## Effect of myriocin on the liver proteome of C26 tumour-bearing mice

Male CD2F1 mice bearing subcutaneous C26 colon carcinoma tumours, which induce cachexia, were treated with myriocin or vehicle from the time tumours became palpable. Myriocin inhibits serine palmitoyltransferase, the rate-limiting enzyme of de novo ceramide synthesis, and the liver is a main source of ceramides that rise in cachexia. Whole livers were compared between the two treatments.

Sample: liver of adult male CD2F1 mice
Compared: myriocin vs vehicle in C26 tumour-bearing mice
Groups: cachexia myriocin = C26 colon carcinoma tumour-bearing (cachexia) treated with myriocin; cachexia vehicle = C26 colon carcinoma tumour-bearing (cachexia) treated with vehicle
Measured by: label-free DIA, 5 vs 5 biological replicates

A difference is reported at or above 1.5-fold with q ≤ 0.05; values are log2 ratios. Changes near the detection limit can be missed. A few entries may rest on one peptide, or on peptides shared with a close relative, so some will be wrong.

Of 5348 proteins tested, none was higher and 1 lower in “cachexia myriocin” than in “cachexia vehicle”.

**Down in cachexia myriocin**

| Symbol | Protein id | Protein name | Log2 ratio |
| --- | --- | --- | --- |
| Asgr2 | P24721 | Asialoglycoprotein receptor 2 | -0.6 |

Only the asialoglycoprotein receptor subunit Asgr2, a hepatocyte receptor that clears desialylated glycoproteins from blood, passed the threshold, and it was lower with myriocin. Broad shifts in individual proteins were otherwise not detected at this stringency, so smaller coordinated changes, such as in mitochondrial pathways, would not appear here.